huvA Heme receptor protein, Burkholderia cenocepacia

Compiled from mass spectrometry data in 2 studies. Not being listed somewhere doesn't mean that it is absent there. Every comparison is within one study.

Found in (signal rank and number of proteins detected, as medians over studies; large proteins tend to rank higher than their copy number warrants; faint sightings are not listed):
  cultured cells | rank 1200 of 2200 (2 studies, 710 to 1800)

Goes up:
  pglL complemented vs pglL deletion, in Burkholderia cenocepacia K56-2 whole cells grown in LB: 15× (n=5)

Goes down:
  pglL deletion vs wild type, in Burkholderia cenocepacia K56-2 whole cells grown in LB: 5.6× (n=5)
  OGC deletion vs wild type, in Burkholderia cenocepacia K56-2 whole cells grown in LB: 2.9× (n=5)
  pglL and OGC double deletion vs wild type, in Burkholderia cenocepacia K56-2 whole cells grown in LB: 3.8× (n=5)